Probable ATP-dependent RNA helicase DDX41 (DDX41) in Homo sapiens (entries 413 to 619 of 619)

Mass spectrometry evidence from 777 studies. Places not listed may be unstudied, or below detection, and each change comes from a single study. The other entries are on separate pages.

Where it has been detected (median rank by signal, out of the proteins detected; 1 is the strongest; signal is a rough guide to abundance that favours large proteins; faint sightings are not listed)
- liver spheroids  rank 3400 of 5900 (1 study)
- liver  rank 3200 of 5100 (3 studies, 3200 to 3500)
- VCaP cells  rank 3500 of 6300 (2 studies, 3300 to 3800)
- pelvis bone marrow  rank 3300 of 5500 (1 study)
- monocyte-derived macrophages  rank 3400 of 5700 (3 studies, 830 to 3900)
- SK-OV-3 cells  rank 3100 of 4900 (2 studies, 3000 to 3300)
- AC16 cells (Homo sapiens with Severe acute respiratory syndrome coronavirus 2)  rank 3000 of 4400 (1 study)
- LM3 cells  rank 3300 of 5300 (1 study)
- astrocytes (Homo sapiens with Human immunodeficiency virus 1 with Severe acute respiratory syndrome coronavirus 2)  rank 3400 of 5600 (1 study)
- astrocytes  rank 3400 of 5600 (1 study)
- iPSC-derived neurons  rank 3700 of 6600 (5 studies, 1700 to 4700)
- cancer-associated fibroblasts  rank 3800 of 6700 (2 studies, 3300 to 4200)
- pericytes (Homo sapiens with Severe acute respiratory syndrome coronavirus 2)  rank 3700 of 6500 (1 study)
- head and neck squamous cell carcinoma tumor  rank 4400 of 9200 (1 study)
- placenta barrier model  rank 3900 of 7000 (1 study)
- astrocytes (Homo sapiens with Severe acute respiratory syndrome coronavirus 2)  rank 3500 of 5600 (1 study)
- pericytes (Homo sapiens with Human immunodeficiency virus 1 with Severe acute respiratory syndrome coronavirus 2)  rank 3700 of 6500 (1 study)
- colorectal cancer organoids  rank 3700 of 6300 (2 studies, 3000 to 4400)
- medulloblastoma  rank 4100 of 7700 (2 studies, 3400 to 4800)
- iPSC-derived myoblasts  rank 3500 of 5700 (1 study)
- pancreas  rank 3700 of 6200 (1 study)
- MD55A3 cells  rank 4100 of 7700 (1 study)
- pancreatic tumor  rank 4300 of 8200 (2 studies, 4200 to 4400)
- cholangiocytes  rank 4100 of 7500 (1 study)
- microglia  rank 4100 of 7200 (1 study)
- melanoma  rank 4200 of 7400 (2 studies, 3200 to 5200)
- transplanted colon organoids  rank 4000 of 6700 (1 study)
- liver metastasis  rank 4100 of 7000 (1 study)
- aortic endothelial cells  rank 4500 of 8600 (1 study)
- HEL cells  rank 3700 of 5500 (1 study)
- dermal fibroblasts  rank 4000 of 6400 (3 studies, 3800 to 5300)
- SCaBER cells  rank 3600 of 5400 (1 study)
- A549-ACE2 cells (Homo sapiens with Severe acute respiratory syndrome-related coronavirus)  rank 3700 of 5700 (1 study)
- LGG275 astrocytoma cells  rank 3600 of 5300 (1 study)
- induced hepatocytes  rank 3800 of 5900 (1 study)
- brain endothelial cells  rank 4600 of 8500 (1 study)
- EGI-1 cells  rank 3800 of 5800 (1 study)
- skin  rank 3700 of 5400 (1 study)
- kidney cortex  rank 4000 of 6200 (1 study)
- mesangial cells  rank 4300 of 6800 (1 study)
- iPSC-derived retinal pigment epithelium  rank 4500 of 7600 (1 study)
- enteroids  rank 4200 of 6300 (1 study)
- lung endothelial cells  rank 4900 of 8500 (1 study)
- lung tumor  rank 4400 of 6800 (2 studies, 4000 to 4800)
- NCI-H292 cells  rank 4100 of 6000 (1 study)
- kidney endothelial cells  rank 4900 of 8500 (1 study)
- hepatic stellate cells  rank 4300 of 6400 (1 study)
- LX-2 cells  rank 4700 of 7300 (2 studies, 4600 to 4800)
- cardiac endothelial cells  rank 5100 of 8400 (1 study)
- endothelial colony forming cells  rank 5100 of 8300 (1 study)
- colon goblet cells  rank 4600 of 6800 (1 study)
- liver endothelial cells  rank 5200 of 8400 (1 study)
- skin organoid epidermis  rank 4800 of 7100 (1 study)
- blood outgrowth endothelial cells  rank 5300 of 8300 (1 study)

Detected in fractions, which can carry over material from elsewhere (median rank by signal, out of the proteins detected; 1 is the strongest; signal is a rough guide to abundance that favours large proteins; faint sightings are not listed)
- HEK293 cells, chromatin  rank 330 of 4500 (1 study)
- K562 cells, lysosomal insoluble fraction  rank 410 of 3600 (1 study)
- RPE1 cells, chromatin  rank 560 of 4600 (1 study)
- HAP1 cells, nucleus  rank 420 of 2400 (1 study)
- HEK293F cells, nucleus  rank 620 of 5100 (1 study)
- HCT116 cells, nucleus  rank 470 of 2300 (1 study)
- K562 cells, lysosomes  rank 620 of 3700 (1 study)
- SU-DHL-5 cells, chromatin  rank 720 of 3400 (1 study)
- KBM-7 cells, chromatin  rank 710 of 3200 (1 study)
- fibroblasts, nucleus (Homo sapiens with Murine respirovirus)  rank 1100 of 6600 (1 study)
- HEK293 cells, polysome fractions 11-20  rank 660 of 2300 (1 study)
- fibroblasts, nucleus  rank 1200 of 6600 (1 study)
- RPMI 8226 cells, cell surface  rank 830 of 3400 (1 study)
- U2OS cells, chromatin  rank 890 of 3600 (2 studies, 880 to 900)
- HEK293T cells, mitochondria  rank 810 of 2700 (1 study)
- Huh7 cells, nucleus  rank 1200 of 4200 (1 study)
- HEK293T cells, REEP5-positive ER membrane vesicles  rank 1100 of 3700 (1 study)
- naive pluripotent stem cells, chromatin  rank 1500 of 5600 (1 study)
- HEK293T cells, microsomes  rank 1700 of 6400 (1 study)
- IMR-90 cells, insoluble fraction  rank 1900 of 7300 (1 study)

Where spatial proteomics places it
- nucleus  U2OS cells, NCI-H727 cells, HEK293 cells

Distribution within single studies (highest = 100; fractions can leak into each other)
- EBV B lymphoblastoid cells cell surface 100, BEL-1 cells cell surface 95, RS4;11 cells cell surface 60, KOPN-8 cells cell surface 60, down to TOM-1 cells cell surface 19
- KYSE-270 cells 100, SU.86.86 cells 64, COR-L24 cells 41, TT cells 38
- Jurkat cells 100, HEK293T cells 73, SK-N-AS cells 58, CAL-33 cells 50
- HEK293T cells 100, HCT116 cells 85, RPE1 cells 49, U2OS cells 44
- SNU-182 cells 100, PLC/PRF/5 cells 89, HepG2 cells 75, HLF cells 75, down to HuH-6 cells 30
- MIA PaCa-2 cells 100, PANC-1 cells 79, AsPC-1 cells 38, Panc 10.05 cells 26, down to SW1990 cells 19
- SNU-182 cells 100, PLC/PRF/5 cells 89, HepG2 cells 76, HLF cells 75, down to Huh-6 cells 30
- fractions of MDA-MB-231 cells: large extracellular vesicles 100, small extracellular vesicles 22, blebbisomes 10, motile vesicles 9

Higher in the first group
- surgically resected breast tissue from patients with triple-negative breast cancer | triple-negative breast tumor vs matched adjacent non-tumor tissue | 1.9-fold (n=9)
- primary chronic lymphocytic leukemia B cells from peripheral blood of patients, cultured ex vivo | 96 h after BCR stimulation vs before stimulation | 1.6-fold (n=6)
- extracellular vesicles isolated from the interstitium of human colon tissue | colon tumour vs non-tumour mucosa | 2.8-fold (n=10)
- colon tissue from colorectal cancer patients | colorectal cancer tumor vs adjacent normal tissue | 2.1-fold (n=45)
- cultured human cells | FBL knockdown vs scrambled control, 48 h | 1.5-fold (n=3)
- cultured human cells | FBL knockdown vs scrambled control, 96 h | 1.5-fold (n=3)
- microdissected parenchymal regions of pancreas from pancreatic ductal adenocarcinoma patients | neoplastic parenchyma vs histologically healthy acinar parenchyma | 2.8-fold (n=9)
- crude chromatin fraction of human HEK293 cells | heat shock vs control | 2-fold (n=3)
- crude chromatin fraction of human HEK293 cells | heat shock followed by recovery vs control | 1.6-fold (n=3)
- human HEK293 cells | MRPS27 knockout vs wild type | 1.5-fold (n=4)
- human induced pluripotent stem cells 201B7 vs human dermal fibroblasts HDF1388 in culture | iPSC 201B7 vs parental dermal fibroblasts | 3.2-fold (n=3)
- human Ff-I01 iPSCs differentiated into hepatocyte-like cells in 2D culture | day 7 of differentiation vs day 0 iPSCs | 1.3-fold (n=3)
- liver tissue from patients with hepatocellular carcinoma | hepatocellular carcinoma tumor vs adjacent non-tumor tissue | 2.7-fold (n=124)
- human MCF7 breast cancer cells | STARD7 shRNA knockdown vs control shRNA | 2.1-fold (n=3)
- human PaTu-8988T pancreatic cancer cells | 5 uM brequinar (24 h) vs DMSO | 1.3-fold (n=3)
- neurons differentiated from human pluripotent stem cells | fragile X syndrome vs control | 1.6-fold (n=4)

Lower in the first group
- human 22Rv1 prostate cancer cells | PeS-9 (4 µM, 48 h) vs DMSO vehicle | 1.8-fold (n=3)
- human ASC/TERT1 adipose-derived mesenchymal stem cells carrying a control shRNA vector | osteogenic induction for 14 days vs growth medium (day 0), control shRNA cells | 1.6-fold (n=3)
- 10-week cortical organoids differentiated from human induced pluripotent stem cells vs human induced pluripotent stem cells (UCLiOO017-A-1 line) | cortical organoids (IDMA medium) vs undifferentiated iPSCs | 2.1-fold (n=3)
- 10-week cortical organoids differentiated from human induced pluripotent stem cells vs human induced pluripotent stem cells (UCLiOO017-A-1 line) | cortical organoids (BrainPhys medium) vs undifferentiated iPSCs | 4-fold (n=3)
- human cultured cell line | CHIP knockout vs wild type, both with DMSO | 1.8-fold (n=3)
- normal human dermal fibroblasts cultured in vitro | conversion into adipocyte-like cells vs non-converted fibroblasts | quantified only in Fibroblasts (n=6)
- human HAP1 cells | USP18 knockout vs wild type, both treated with IFN | quantified only in WT + IFN (n=3)
- human HAP1 cells | IFNα2a vs untreated, in USP18 knockout | quantified only in KO (n=3)
- human Huh7.5 hepatoma cells transduced with lentivirus | dengue virus 2 infection vs mock, in empty-vector control cells | 3.8-fold (n=5)
- human hiPSC-derived Ngn2-induced neurons vs human hiPSCs | Ngn2-induced neurons (18 days) vs hiPSCs | 1.8-fold (n=2)
- H9 human embryonic stem cells differentiating into induced neurons by NGN2 induction | day 1 vs day 0 of neuronal differentiation | 1.9-fold (n=2)
- H9 human embryonic stem cells differentiating into induced neurons by NGN2 induction | day 2 vs day 0 of neuronal differentiation | 2.1-fold (n=2)
- H9 human embryonic stem cells differentiating into induced neurons by NGN2 induction | day 4 vs day 0 of neuronal differentiation | 1.9-fold (n=2)
- H9 human embryonic stem cells differentiating into induced neurons by NGN2 induction | day 6 vs day 0 of neuronal differentiation | 1.9-fold (n=2); this study has 3 more such comparisons
- human iPSC-derived cells carrying doxycycline-inducible NGN2, cultured feeder-free | day 7 of neuronal induction vs undifferentiated iPSCs | 1.8-fold (n=3)
- human iPSC-derived cells carrying doxycycline-inducible NGN2, cultured feeder-free | day 14 of neuronal induction vs undifferentiated iPSCs | 1.5-fold (n=3)
- human KOLF2.1J iPSCs differentiated into neurons in culture | day 7 of neuronal differentiation vs undifferentiated iPSCs | 1.5-fold (n=5)
- human KOLF2.1J iPSCs differentiated into neurons in culture | day 10 of neuronal differentiation vs undifferentiated iPSCs | 3.5-fold (n=5)
- human KOLF2.1J iPSCs differentiated into neurons in culture | day 14 of neuronal differentiation vs undifferentiated iPSCs | 3.3-fold (n=5)
- human KOLF2.1J iPSCs differentiated into neurons in culture | day 21 of neuronal differentiation vs undifferentiated iPSCs | 3.1-fold (n=5)
- human KOLF2.1J iPSCs differentiated into neurons in culture | day 28 of neuronal differentiation vs undifferentiated iPSCs | 4.8-fold (n=5)
- human Ff-I01 iPSCs differentiated into hepatocyte-like cells in 2D culture | day 21 of differentiation vs day 0 iPSCs | 1.5-fold (n=3)
- NP-40-soluble proteins of human K562 cells | heat shock (0 h recovery) vs mock shock | 1.8-fold (n=3)
- NP-40-soluble proteins of human K562 cells | heat shock (1 h recovery) vs mock shock | 1.7-fold (n=3)
- NP-40-soluble proteins of human K562 cells | heat shock (2 h recovery) vs mock shock | 1.5-fold (n=3)
- lysosomes isolated by Lyso-IP from human K562 CRISPRi cells (total lysosomal extract) | ATP6V1E1 knockdown vs non-targeting control | 2.3-fold (n=3)
- human K562 chronic myeloid leukemia cells and their imatinib-resistant derivative ImR | imatinib-resistant ImR vs parental K562, both drug-free | 1.5-fold (n=4)
- human LUHMES cells differentiated towards neurons in culture | day 15 of differentiation vs day 0, wild type | 2-fold (n=3)
- human MCF-7 breast cancer cells | FGF2 (24 h) vs control | 1.6-fold (n=3)
- human MDA-MB-231 breast cancer cells | palbociclib (7 days) vs DMSO, in serum-containing medium | 1.4-fold (n=2)
- human MDA-MB-231 breast cancer cells | palbociclib (7 days) vs DMSO, serum-free medium for the last 24 h | 1.4-fold (n=3)
- human ReNcell neural stem cells differentiated into neurons | day 3 vs day 0 of neuronal induction, 2D culture | 1.3-fold (n=2)
- human ReNcell neural stem cells differentiated into neurons | day 8 vs day 0 of neuronal induction, 2D culture | 1.5-fold (n=2)
- human ReNcell neural stem cells differentiated into neurons | day 18 vs day 0 of neuronal induction, 2D culture | 1.5-fold (n=2)
- human ReNcell neural stem cells differentiated into neurons | day 3 vs day 0 of neuronal induction, 3D culture | 1.5-fold (n=2)
- human SH-SY5Y neuroblastoma cells | retinoic acid (7 days) vs vehicle | quantified only in vehicle 7 d (n=3)
- patient-derived SU-DIPGXIII diffuse midline glioma cells | FB23-2 (8 µM, 24 h) vs DMSO | quantified only in DMSO control (n=3)
- human WI-38 fibroblast cells | aging vs control | 1.8-fold

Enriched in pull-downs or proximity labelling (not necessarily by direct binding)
- streptavidin pull-downs of biotinylated proteins from human A549 cells expressing BRD9-TurboID vs streptavidin pull-downs of biotinylated proteins from human A549 cells expressing mCherry-TurboID | BRD9-TurboID vs mCherry-TurboID control | quantified only in BRD9 untreated (n=3)
- streptavidin pull-downs of biotinylated proteins from human AD-293 cells transiently expressing BirA* fusions, grown with biotin | BirA*-TLK2 pull-down vs BirA* alone | 2.4-fold (n=9)
- immunoprecipitates from cultured human cells carrying a control Renilla sgRNA | DHX15 pull-down vs control IgG | 3.2-fold (n=3)
- streptavidin pull-downs from human cells expressing miniTurbo-OPTN-GFP | biotin labeling vs no biotin, both after bafilomycin A1 pretreatment | 7.5-fold (n=4)
- anti-GFP pull-downs from human cultured cells | GFP-TAF2-IDR pull-down vs control pull-down | 2-fold (n=4)
- immunoprecipitates from cultured human cells | XRN1 pull-down vs GFP pull-down, mock-infected | quantified only in XRN1 mock (n=2)
- immunoprecipitates from cultured human cells | XRN1 pull-down vs GFP pull-down, Sindbis virus-infected | quantified only in XRN1 SINV (n=3)
- BioID streptavidin pull-downs of BirA*-ARGLU1 from human Flp-In T-REx 293 cells vs streptavidin pull-downs of BirA* control from human Flp-In T-REx 293 cells | BirA*-ARGLU1 pull-down vs BirA* alone, both vehicle-treated | 230-fold (n=2)
- streptavidin BioID pull-downs from human HEK293 T-REx Flp-In cells | BirA*-ALKBH5 pull-down vs BirA* alone | 2.1-fold (n=3)
- BioID proximity-labeling pull-downs from human Flp-In T-REx 293 cells | BirA-ADAR1 p110 vs BirA-GFP, both poly(I:C) treated | quantified only in p110 poly(I:C) (n=3)
- anti-FLAG pull-downs from human HCT116 colon cancer cells | FLAG-MAPK1 pull-down vs empty vector pull-down | 3.5-fold (n=6)
- anti-GFP pull-downs from human HCT116 cells | TSR1-GFP pull-down vs untagged control | 3.1-fold (n=3)
- streptavidin pull-downs of biotinylated proteins from human HEK293 Flp-In T-REx cells expressing FLAG-TurboID constructs | full-length RNPS1-TurboID vs NLS-TurboID control | quantified only in RNPS1 full-length (n=4)
- streptavidin pull-downs of biotinylated proteins from human HEK293 Flp-In T-REx cells expressing FLAG-TurboID constructs | RNPS1 C-terminal deletion-TurboID vs NLS-TurboID control | quantified only in RNPS1 DelC (n=4)
- streptavidin pull-downs of biotinylated proteins from human HEK293 Flp-In T-REx cells expressing FLAG-TurboID constructs | RNPS1 RRM-TurboID vs NLS-TurboID control | quantified only in RNPS1 RRM (n=4)
- streptavidin pull-downs of biotinylated proteins from human HEK293 Flp-In T-REx cells expressing Myc-UltraID constructs | full-length RNPS1-UltraID vs NLS-UltraID control | quantified only in RNPS1 full-length (n=4)
- streptavidin pull-downs from human HEK293 cells | EHMT2-BirA*Flag pull-down vs BirA*Flag alone | 8.6-fold (n=3)
- Strep-Tactin pull-downs from human HEK293T cell lysate | H1.2 pull-down vs empty beads | 10-fold (n=3)
- anti-GFP chromatin pull-downs from human HEK293T cells with doxycycline-induced GFP-tagged protein | ZBTB11-GFP pull-down vs GFP alone | quantified only in ZBTB11-GFP (n=2)
- anti-GFP chromatin pull-downs from human HEK293T cells with doxycycline-induced GFP-tagged protein | ZBTB7A-GFP pull-down vs GFP alone | quantified only in ZBTB7A-GFP (n=2)
- BioID streptavidin pull-downs from human HEK293T cells | TRMT112-BirA* pull-down vs BirA* alone | 3.4-fold (n=5)
- BioID streptavidin pull-downs from human HEK293T cells | TRMT112-BirA* pull-down vs eGFP-BirA* | 6.8-fold (n=5)
- streptavidin pull-downs from human HEK293T cells expressing miniTurbo | G4PID pull-down vs miniTurbo alone | 3.2-fold (n=3)
- NME1 pull-downs from human HEK293T cell lysate | oligo-pS94-NME1 bait vs pS94-NME1 bait | quantified only in oligo-pS94-NME1 (n=4, technical repeats)
- streptavidin pull-downs of biotinylated proteins from live human HEK293T cells expressing APEX2 constructs | APEX2-lamin A fusion vs free APEX2 | 2.6-fold (n=4)
- anti-FLAG pull-downs from human HEK293T cells expressing dCas9 and a CXCR4-targeting gRNA | MCP-E1A-HSF1-MLLx3 pull-down vs unfused MCP pull-down | 2.2-fold (n=4)
- anti-AAK1 immunoprecipitates from human hTERT RPE1 cells | anti-AAK1 IP from wild-type vs AAK1 knockout cells | 5.9-fold (n=4)
- streptavidin bead pull-downs from lysate of human INA-6 myeloma cells | probe BG135 pull-down vs control beads | 13-fold (n=3)
- RIME pull-downs from human MCF-7 cells | TRIM24 pull-down vs IgG | 4.1-fold (n=4)
- anti-GFP pull-downs from human MDA-MB-231 cells expressing SRSF7-GFP vs anti-GFP pull-downs from human MDA-MB-231 cells expressing GFP | SRSF7-GFP pull-down vs GFP alone, both with DMSO-free untreated cells | 8.7-fold (n=4)
- pull-downs from a mixed lysate of human Jurkat, MCF-7, MV4-11 and SK-N-BE2 cells | DDR1 pY484 phosphopeptide pull-down vs blocked beads | 2.4-fold (n=14, technical repeats)
- anti-FLAG pull-downs from human OVCAR5 cells | FLAG-CT45 pull-down vs FLAG alone | 3.9-fold (n=3)
- nucleic acid affinity pull-downs from lysates of human THP-1 cells | poly(I:C) vs poly(C) | 11-fold (n=4)
- BioID proximity-labelled proteins from human T-REx HEK293 cells | NS5 BioID vs negative control | 8-fold (n=4)
- immunoprecipitates from human U2OS cells | MCL1 pull-down vs control IgG, in HUWE1 siRNA cells | 2.2-fold (n=3)

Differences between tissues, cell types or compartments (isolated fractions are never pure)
- Homo sapiens A549 cells | late vs early endosomes, infected without amphotericin B | 1.9-fold lower (n=3)
- Homo sapiens | cancer-associated fibroblasts vs cancer cell lines | 1.9-fold lower (n=3)
- Homo sapiens CD4+ T cells | nucleus vs cytosol, resting cells | 3-fold higher (n=3)
- Homo sapiens cultured cells | nucleus vs cytoplasm in mock-infected cells | 34-fold higher (n=4)
- Homo sapiens | fibroblasts vs iPSCs | 1.6-fold lower (n=3)
- Homo sapiens | foreskin fibroblasts vs HS980 embryonic stem cells | 1.6-fold lower (n=3)
- Homo sapiens foreskin fibroblasts | nuclear vs cytoplasmic fraction, mock-infected | 4.5-fold higher (n=3)
- Homo sapiens HEK293F cells | nuclear fraction vs cytoplasmic fraction | 14-fold higher (n=4)
- Homo sapiens | HUVECs vs iPSCs | 1.6-fold lower (n=3)
- Homo sapiens iPSC-derived cortical neurons | neurites vs somata, wild-type ZNF804A | 3.9-fold lower (n=5)
- Homo sapiens | KURAMOCHI vs OVSAHO cells | 2.9-fold lower (n=6)
- Homo sapiens | KURAMOCHI vs CAOV3 cells | 2.7-fold lower (n=6)
- extracellular vesicles from human MDA-MB-231 breast cancer cells | MoVes vs small EVs | 2.3-fold lower (n=3)
- human neural stem cells | nucleus vs whole cell input | 1.7-fold higher (n=4)
- human neural stem cells | nucleus vs cytosol | 1.7-fold higher (n=4)
- Homo sapiens | RKO cells vs iPSCs | 1.4-fold lower (n=3)

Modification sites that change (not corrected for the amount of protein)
- S21 phosphorylation (Q9UJV9): mononuclear cells from acute myeloid leukemia patient blood, snap-frozen | overnight delay vs direct processing, both snap-frozen | 5.1-fold lower (n=2)
- S21 phosphorylation (Q9UJV9): human RPE1 epithelial cells | DYRK1B-SFB overexpression (doxycycline, 36 h) vs DYRK1B control line | 1.4-fold lower (n=2)
- S21 phosphorylation (Q9UJV9): human SW837 colorectal cancer cells | MRTX1257 (72 h) vs DMSO | 1.3-fold higher (n=4)
- S21 and/or S23 phosphorylation (Q9UJV9): human retinal pigment epithelial cells | okadaic acid vs untreated | 1.5-fold higher (n=3)
- S21 and/or S23 phosphorylation (Q9UJV9): differentiated human SGBS adipocytes at day 12 | 2 µM rosiglitazone vs solvent control | 2.2-fold higher (n=4)
- S23 phosphorylation (Q9UJV9): mononuclear cells from acute myeloid leukemia patient blood, snap-frozen | overnight delay vs direct processing, both snap-frozen | 4.1-fold lower (n=2)
- S23 phosphorylation (Q9UJV9): human MCF-7 breast cancer cells | FGF4 (1 h) vs untreated | 2.5-fold lower (n=3)
- S23 phosphorylation (Q9UJV9): human MDA-MB-231 breast cancer cells | 500 nM HSND80 (24 h) vs DMSO | 1.7-fold higher (n=4)
- S23 phosphorylation (Q9UJV9): human OVCAR5 ovarian cancer cells | cisplatin for 24 h vs untreated, V5 control cells | quantified only in V5 cisplatin 24h (n=4)
- S619 phosphorylation (Q9UJV9): human pancreatic ductal adenocarcinoma cells | copanlisib (24 h) vs vehicle control (24 h) | 1.7-fold lower (n=3)
- S619 phosphorylation (Q9UJV9): human pancreatic ductal adenocarcinoma cells | copanlisib plus subasumstat (24 h) vs vehicle control (24 h) | 1.7-fold lower (n=3)
- S66 phosphorylation (Q9UJV9): human HMEC-1 microvascular endothelial cells | calcium ionophore-derived EVs (30 min) vs PBS | 1.8-fold lower (n=3)
- S66 phosphorylation (Q9UJV9): human OVCAR5 ovarian cancer cells | cisplatin for 24 h vs untreated, V5-CT45 cells | 6.6-fold higher (n=4)
- S66 phosphorylation (Q9UJV9): human PANC-1 pancreatic carcinoma cells | vvDD-IL2 vaccinia virus infection vs mock | 1.6-fold higher (n=4)
- S66 and/or S68 phosphorylation (Q9UJV9): human Jurkat T cells | activation for 18 h vs unstimulated | 1.5-fold lower (n=3)
- S68 phosphorylation (Q9UJV9): human 59M ovarian cancer cells | CT45 siRNA vs control siRNA, carboplatin | 1.7-fold higher (n=4)
- S68 phosphorylation (Q9UJV9): human OVCAR5 ovarian cancer cells | cisplatin for 24 h vs untreated, V5-CT45 cells | quantified only in CT45 cisplatin 24h (n=4)
- S68 phosphorylation (Q9UJV9): human SW-480 colorectal adenocarcinoma cells | LB-100 (4 µM, 12 h) vs untreated | 1.6-fold lower (n=4)
- Y33 phosphorylation (Q9UJV9): human MCF7 breast cancer cells | long-term estrogen-deprived (LTED) vs parental, both serum-starved and unstimulated | 31-fold lower (n=3)